Pumilio2 knockdown versus control shRNA in cultured rat cortical neurons

Cultured rat cortical neurons were transduced with a lentiviral shRNA against Pumilio2 or with a control shRNA, and their whole-cell proteomes were compared by label-free mass spectrometry. Pumilio2 is an RNA-binding protein that recognizes a short motif in the 3' untranslated regions of its target mRNAs and regulates their translation. It has been linked to the control of synaptic transmission. Pumilio proteins are usually described as translational repressors, but this study found that loss of Pumilio2 lowers translation and protein levels, including those of GABAergic synaptic components such as the scaffold protein gephyrin.

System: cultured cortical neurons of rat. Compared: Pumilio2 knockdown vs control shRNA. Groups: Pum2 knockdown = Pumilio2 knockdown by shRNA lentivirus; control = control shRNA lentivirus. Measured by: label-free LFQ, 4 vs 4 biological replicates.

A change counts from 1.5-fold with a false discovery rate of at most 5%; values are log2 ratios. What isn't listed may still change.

Of 4543 proteins compared, 1 was higher and 1 lower in “Pum2 knockdown” than in “control”.

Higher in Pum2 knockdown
* Gbp2 – Guanylate-binding protein 2 — +1.7, 4/4 agree

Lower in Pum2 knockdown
* Gad1 – Glutamate decarboxylase 1 — -1.0, 4/4 agree

Glutamate decarboxylase 1 falls. This enzyme makes GABA in inhibitory neurons, so the drop fits a role for Pumilio2 in supporting GABAergic components. Guanylate-binding protein 2 rises; it is an interferon-induced protein, and its increase may reflect an innate immune response to the shRNA rather than loss of Pumilio2. The Pumilio2 protein itself fell only modestly.